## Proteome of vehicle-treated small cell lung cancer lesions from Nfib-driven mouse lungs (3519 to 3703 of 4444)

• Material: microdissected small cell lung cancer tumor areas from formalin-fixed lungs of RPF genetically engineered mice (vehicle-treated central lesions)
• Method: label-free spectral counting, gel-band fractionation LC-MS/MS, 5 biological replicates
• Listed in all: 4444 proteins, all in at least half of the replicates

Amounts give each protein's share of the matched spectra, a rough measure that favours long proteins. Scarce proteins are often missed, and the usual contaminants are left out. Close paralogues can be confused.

| gene | accession | protein name | share (ppm) |
| --- | --- | --- | --- |
| Scyl1 | Q9EQC5 | N-terminal kinase-like protein | 20 |
| Timm8b | P62077 | Mitochondrial import inner membrane translocase subunit Tim8 B | 20 |
| Ptpn2 | Q06180 | Tyrosine-protein phosphatase non-receptor type 2 | 20 |
| Pdp1 | Q3UV70 | [Pyruvate dehydrogenase [acetyl-transferring]]-phosphatase 1, mitochondrial | 20 |
| Ccdc92 | Q8VDN4 | Coiled-coil domain-containing protein 92 | 20 |
| Nsdhl | Q9R1J0 | Sterol-4-alpha-carboxylate 3-dehydrogenase, decarboxylating | 20 |
| Fam76b | Q80XP8 | Protein FAM76B | 20 |
| C8g | Q8VCG4 | Complement component C8 gamma chain | 20 |
| Col12a1 | Q60847 | Collagen alpha-1(XII) chain | 20 |
| Syn2 | Q64332 | Synapsin-2 | 20 |
| Dach1/Dach2 | Q9QYB2 | Dachshund homolog 1 | 20 |
| Mospd2 | Q9CWP6 | Motile sperm domain-containing protein 2 | 20 |
| Mtss1 | Q8R1S4 | Protein MTSS 1 | 20 |
| Akt1s1 | Q9D1F4 | Proline-rich AKT1 substrate 1 | 20 |
| Naga | Q9QWR8 | Alpha-N-acetylgalactosaminidase | 19 |
| Ube2a | Q9Z255 | Ubiquitin-conjugating enzyme E2 A | 19 |
| Arl6ip1 | Q9JKW0 | ADP-ribosylation factor-like protein 6-interacting protein 1 | 19 |
| Zfp91 | Q62511 | E3 ubiquitin-protein ligase ZFP91 | 19 |
| Mmgt1 | Q8K273 | ER membrane protein complex subunit 5 | 19 |
| Flot2 | Q60634 | Flotillin-2 | 19 |
| Rmdn3 | Q3UJU9 | Regulator of microtubule dynamics protein 3 | 19 |
| Nme3 | Q9WV85 | Nucleoside diphosphate kinase 3 | 19 |
| Mfap4 | Q9D1H9 | Microfibril-associated glycoprotein 4 | 19 |
| Cyp2b10 | P12791 | Cytochrome P450 2B10 | 19 |
| Ercc6l | Q8BHK9 | DNA excision repair protein ERCC-6-like | 19 |
| Rap2b/Rap2a/Rap2c | P61226 | Ras-related protein Rap-2b | 19 |
| Hdhd3 | Q9CYW4 | Haloacid dehalogenase-like hydrolase domain-containing protein 3 | 19 |
| Maco1 | Q7TQE6 | Macoilin | 19 |
| Wdr26 | Q8C6G8 | WD repeat-containing protein 26 | 19 |
| Mzt2 | Q9CQ25 | Mitotic-spindle organizing protein 2 | 19 |
| Tmem33 | Q9CR67 | Transmembrane protein 33 | 19 |
| Gid8 | Q9D7M1 | Glucose-induced degradation protein 8 homolog | 19 |
| Tpbg | Q9Z0L0 | Trophoblast glycoprotein | 19 |
| Mapk9 | Q9WTU6 | Mitogen-activated protein kinase 9 | 19 |
| Cdk13/Cdk12 | Q69ZA1 | Cyclin-dependent kinase 13 | 19 |
| Rimoc1 | Q8BR90 | RAB7A-interacting MON1-CCZ1 complex subunit 1 | 19 |
| Ube2g1 | P62254 | Ubiquitin-conjugating enzyme E2 G1 | 19 |
| Gcdh | Q60759 | Glutaryl-CoA dehydrogenase, mitochondrial | 19 |
| Tgfbi | P82198 | Transforming growth factor-beta-induced protein ig-h3 | 19 |
| Abcc1 | O35379 | Multidrug resistance-associated protein 1 | 19 |
| Fiz1 | Q9WTJ4 | Flt3-interacting zinc finger protein 1 | 19 |
| Gosr1 | O88630 | Golgi SNAP receptor complex member 1 | 19 |
| Cdc42ep4 | Q9JM96 | Cdc42 effector protein 4 | 19 |
| Tbc1d13 | Q8R3D1 | TBC1 domain family member 13 | 19 |
| Mpeg1 | A1L314 | Macrophage-expressed gene 1 protein | 19 |
| Wdr37 | Q8CBE3 | WD repeat-containing protein 37 | 19 |
| Ahctf1 | Q8CJF7 | Protein ELYS | 19 |
| Sgf29 | Q9DA08 | SAGA-associated factor 29 | 19 |
| Gosr2 | O35166 | Golgi SNAP receptor complex member 2 | 19 |
| Rpia | P47968 | Ribose-5-phosphate isomerase | 19 |
| Tmed3 | Q78IS1 | Transmembrane emp24 domain-containing protein 3 | 19 |
| Echdc2 | Q3TLP5 | Enoyl-CoA hydratase domain-containing protein 2, mitochondrial | 19 |
| Zc3hc1 | Q80YV2 | Zinc finger C3HC-type protein 1 | 19 |
| Hdac4/Hdac7 | Q6NZM9 | Histone deacetylase 4 | 19 |
| Pld3 | O35405 | 5'-3' exonuclease PLD3 | 19 |
| Nsmce1 | Q9D720 | Non-structural maintenance of chromosomes element 1 homolog | 19 |
| Vti1a | O89116 | Vesicle transport through interaction with t-SNAREs homolog 1A | 19 |
| Gpx7 | Q99LJ6 | Glutathione peroxidase 7 | 19 |
| Mpc2 | Q9D023 | Mitochondrial pyruvate carrier 2 | 19 |
| Impact | O55091 | Protein IMPACT | 19 |
| Selenot | P62342 | Thioredoxin reductase-like selenoprotein T | 19 |
| Q9CWU4 | Q9CWU4 | UPF0690 protein C1orf52 homolog | 19 |
| Sel1l | Q9Z2G6 | Protein sel-1 homolog 1 | 19 |
| Mmtag2 | Q99LX5 | Multiple myeloma tumor-associated protein 2 homolog | 19 |
| Taf6 | Q62311 | Transcription initiation factor TFIID subunit 6 | 19 |
| Atad3a | Q925I1 | ATPase family AAA domain-containing protein 3A | 19 |
| Cnot7 | Q60809 | CCR4-NOT transcription complex subunit 7 | 19 |
| Ifi30 | Q9ESY9 | Gamma-interferon-inducible lysosomal thiol reductase | 19 |
| Zfand6 | Q9DCH6 | AN1-type zinc finger protein 6 | 19 |
| Ist1 | Q9CX00 | IST1 homolog | 19 |
| Taf8 | Q9EQH4 | Transcription initiation factor TFIID subunit 8 | 19 |
| Dhodh | O35435 | Dihydroorotate dehydrogenase (quinone), mitochondrial | 19 |
| Fblim1 | Q71FD7 | Filamin-binding LIM protein 1 | 19 |
| Slmap | Q3URD3 | Sarcolemmal membrane-associated protein | 19 |
| Zwint | Q9CQU5 | Outer kinetochore KNL1 complex subunit ZWINT | 19 |
| Vcan | Q62059 | Versican core protein | 19 |
| Atp6ap1 | Q9R1Q9 | V-type proton ATPase subunit S1 | 19 |
| Rps6kb1 | Q8BSK8 | Ribosomal protein S6 kinase beta-1 | 19 |
| Dpp10 | Q6NXK7 | Inactive dipeptidyl peptidase 10 | 19 |
| Ccdc50 | Q810U5 | Coiled-coil domain-containing protein 50 | 19 |
| Ddx54 | Q8K4L0 | ATP-dependent RNA helicase DDX54 | 19 |
| Cbx8 | Q9QXV1 | Chromobox protein homolog 8 | 19 |
| Lonp2 | Q9DBN5 | Lon protease homolog 2, peroxisomal | 19 |
| Ppm1h/Ppm1m | Q3UYC0 | Protein phosphatase 1H | 19 |
| Frmd8 | Q3UFK8 | FERM domain-containing protein 8 | 19 |
| Washc5 | Q8C2E7 | WASH complex subunit 5 | 19 |
| Tbcc | Q8VCN9 | Tubulin-specific chaperone C | 19 |
| Atf1 | P81269 | Cyclic AMP-dependent transcription factor ATF-1 | 19 |
| Utp6 | Q8VCY6 | U3 small nucleolar RNA-associated protein 6 homolog | 19 |
| Med22 | Q62276 | Mediator of RNA polymerase II transcription subunit 22 | 19 |
| Ankrd13a/Ankrd13d | Q80UP5 | Ankyrin repeat domain-containing protein 13A | 19 |
| Coro2b | Q8BH44 | Coronin-2B | 19 |
| Arfgef3 | Q3UGY8 | Brefeldin A-inhibited guanine nucleotide-exchange protein 3 | 19 |
| Slc29a1 | Q9JIM1 | Equilibrative nucleoside transporter 1 | 19 |
| Ptrhd1 | D3Z4S3 | Putative peptidyl-tRNA hydrolase PTRHD1 | 19 |
| Arvcf | P98203 | Splicing regulator ARVCF | 19 |
| Clptm1l | Q8BXA5 | Lipid scramblase CLPTM1L | 19 |
| Inpp5b | Q8K337 | Type II inositol 1,4,5-trisphosphate 5-phosphatase | 19 |
| Sestd1 | Q80UK0 | SEC14 domain and spectrin repeat-containing protein 1 | 19 |
| Ezh2 | Q61188 | Histone-lysine N-methyltransferase EZH2 | 19 |
| Nop53 | Q8BK35 | Ribosome biogenesis protein NOP53 | 19 |
| Mrps16 | Q9CPX7 | Small ribosomal subunit protein bS16m | 19 |
| Cybb/Nox1 | Q61093 | NADPH oxidase 2 | 19 |
| Bid | P70444 | BH3-interacting domain death agonist | 19 |
| Mrps15 | Q9DC71 | Small ribosomal subunit protein uS15m | 19 |
| Cd68 | P31996 | Macrosialin | 19 |
| Cmc1 | Q9CPZ8 | COX assembly mitochondrial protein homolog | 19 |
| Znf787 | Q8BIF9 | Zinc finger protein 787 | 19 |
| Arl2 | Q9D0J4 | ADP-ribosylation factor-like protein 2 | 19 |
| Tmem126a | Q9D8Y1 | Transmembrane protein 126A | 19 |
| Thbd | P15306 | Thrombomodulin | 19 |
| Camk1 | Q91YS8 | Calcium/calmodulin-dependent protein kinase type 1 | 19 |
| Polr1c | P52432 | DNA-directed RNA polymerases I and III subunit RPAC1 | 19 |
| Ppp1r14a | Q91VC7 | Protein phosphatase 1 regulatory subunit 14A | 19 |
| Psme3ip1 | Q91WE2 | PSME3-interacting protein | 19 |
| Dcp1a | Q91YD3 | mRNA-decapping enzyme 1A | 19 |
| Nol6 | Q8R5K4 | Nucleolar protein 6 | 19 |
| Gemin6 | Q9CX53 | Gem-associated protein 6 | 19 |
| Igkv12-41 | P01635 | Immunoglobulin kappa chain variable 12-41 | 19 |
| Uros | P51163 | Uroporphyrinogen-III synthase | 19 |
| Slc39a10 | Q6P5F6 | Zinc transporter ZIP10 | 19 |
| Nsl1 | Q8K305 | Kinetochore-associated protein NSL1 homolog | 19 |
| Ier3ip1 | Q9CR20 | Immediate early response 3-interacting protein 1 | 19 |
| Ndc1 | Q8VCB1 | Nucleoporin NDC1 | 18 |
| Snap47 | Q8R570 | Synaptosomal-associated protein 47 | 18 |
| Taf10 | Q8K0H5 | Transcription initiation factor TFIID subunit 10 | 18 |
| Calca | Q99JA0 | Calcitonin gene-related peptide 1 | 18 |
| Ubr2 | Q6WKZ8 | E3 ubiquitin-protein ligase UBR2 | 18 |
| Mrpl43 | Q99N89 | Large ribosomal subunit protein mL43 | 18 |
| Retnla | Q9EP95 | Resistin-like alpha | 18 |
| Itgb2 | P11835 | Integrin beta-2 | 18 |
| Vma21 | Q78T54 | Vacuolar ATPase assembly integral membrane protein Vma21 | 18 |
| Ptpn12 | P35831 | Tyrosine-protein phosphatase non-receptor type 12 | 18 |
| Efr3a | Q8BG67 | Protein EFR3 homolog A | 18 |
| Fhip2a | Q8CDM8 | FHF complex subunit HOOK interacting protein 2A | 18 |
| Emg1 | O35130 | Ribosomal RNA small subunit methyltransferase NEP1 | 18 |
| Atad1 | Q9D5T0 | Outer mitochondrial transmembrane helix translocase | 18 |
| Tdp2 | Q9JJX7 | Tyrosyl-DNA phosphodiesterase 2 | 18 |
| Vps11 | Q91W86 | Vacuolar protein sorting-associated protein 11 homolog | 18 |
| Ldb1 | P70662 | LIM domain-binding protein 1 | 18 |
| Mrps17 | Q9CQE3 | Small ribosomal subunit protein uS17m | 18 |
| Ece1 | Q4PZA2 | Endothelin-converting enzyme 1 | 18 |
| Abtb3 | Q6GQW0 | Ankyrin repeat- and BTB/POZ domain-containing protein 3 | 18 |
| Pias2/Pias1 | Q8C5D8 | E3 SUMO-protein ligase PIAS2 | 18 |
| Aldh4a1 | Q8CHT0 | Delta-1-pyrroline-5-carboxylate dehydrogenase, mitochondrial | 18 |
| Dnaja3 | Q99M87 | DnaJ homolog subfamily A member 3, mitochondrial | 18 |
| Vps37c | Q8R105 | Vacuolar protein sorting-associated protein 37C | 18 |
| Trim56 | Q80VI1 | E3 ubiquitin-protein ligase TRIM56 | 18 |
| Rasip1 | Q3U0S6 | Ras-interacting protein 1 | 18 |
| Nr3c1 | P06537 | Glucocorticoid receptor | 18 |
| Ten1 | Q9D7K2 | CST complex subunit TEN1 | 17 |
| Cfap20 | Q8BTU1 | Cilia- and flagella-associated protein 20 | 16 |
| Lyrm4 | Q8K215 | LYR motif-containing protein 4 | 16 |
| Cav2 | Q9WVC3 | Caveolin-2 | 16 |
| Nudt11/Nudt10 | P0C028 | Diphosphoinositol polyphosphate phosphohydrolase 3-beta | 16 |
| Pias4 | Q9JM05 | E3 SUMO-protein ligase PIAS4 | 16 |
| Wdr11 | Q8K1X1 | WD repeat-containing protein 11 | 16 |
| Dnajc5 | P60904 | DnaJ homolog subfamily C member 5 | 16 |
| Rrp8 | Q9DB85 | Ribosomal RNA-processing protein 8 | 16 |
| Gba1 | P17439 | Lysosomal acid glucosylceramidase | 16 |
| Vps13a | Q5H8C4 | Intermembrane lipid transfer protein VPS13A | 16 |
| Myh8 | P13542 | Myosin-8 | 16 |
| Fahd2a | Q3TC72 | Oxaloacetate tautomerase Fahd2a, mitochondrial | 16 |
| Utp18 | Q5SSI6 | U3 small nucleolar RNA-associated protein 18 homolog | 16 |
| Cwf19l1 | Q8CI33 | CWF19-like protein 1 | 16 |
| Dbr1 | Q923B1 | Lariat debranching enzyme | 16 |
| Scrn2 | Q8VCA8 | Secernin-2 | 16 |
| Opa3 | Q505D7 | Optic atrophy 3 protein homolog | 16 |
| Stx16 | Q8BVI5 | Syntaxin-16 | 16 |
| Itga8 | A2ARA8 | Integrin alpha-8 | 16 |
| Dsn1 | Q9CYC5 | Kinetochore-associated protein DSN1 homolog | 16 |
| Cyth2/Cyth1/Cyth3 | P63034 | Cytohesin-2 | 16 |
| Kctd10 | Q922M3 | BTB/POZ domain-containing adapter for CUL3-mediated RhoA degradation protein 3 | 16 |
| Coq6 | Q8R1S0 | Ubiquinone biosynthesis monooxygenase COQ6, mitochondrial | 16 |
| Bckdhb | Q6P3A8 | 2-oxoisovalerate dehydrogenase subunit beta, mitochondrial | 16 |
| Armc6 | Q8BNU0 | Armadillo repeat-containing protein 6 | 16 |
| Cisd3 | B1AR13 | CDGSH iron-sulfur domain-containing protein 3, mitochondrial | 16 |
| Lztfl1 | Q9JHQ5 | Leucine zipper transcription factor-like protein 1 | 16 |
| Upp1 | P52624 | Uridine phosphorylase 1 | 16 |
| Commd5 | Q8R395 | COMM domain-containing protein 5 | 16 |
| Gnl3l | Q6PGG6 | Guanine nucleotide-binding protein-like 3-like protein | 16 |
| Selenom | Q8VHC3 | Selenoprotein M | 16 |
| Atp5f1e | P56382 | ATP synthase F(1) complex subunit epsilon, mitochondrial | 16 |
| Edc3 | Q8K2D3 | Enhancer of mRNA-decapping protein 3 | 16 |
| Gpatch8 | A2A6A1 | G patch domain-containing protein 8 | 16 |